# Rhodotorula toruloides Calmodulin (RHTO_04030) [M7XHZ2]

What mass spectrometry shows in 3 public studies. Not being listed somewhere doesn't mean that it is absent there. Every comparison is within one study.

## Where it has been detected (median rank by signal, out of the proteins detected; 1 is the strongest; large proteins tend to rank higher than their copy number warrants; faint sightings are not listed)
cultured cells | #370 of 2800 (3 studies, 230 to 780)

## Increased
Rhodotorula toruloides CBS 14 cells grown in batch bioreactor cultures under nitrogen limitation; xylose vs glucose as sole carbon source: 1.8-fold (n=3)
Rhodotorula toruloides cells grown on xylose in batch bioreactors; 120 h stationary phase vs 48 h exponential phase: 1.5-fold (n=3)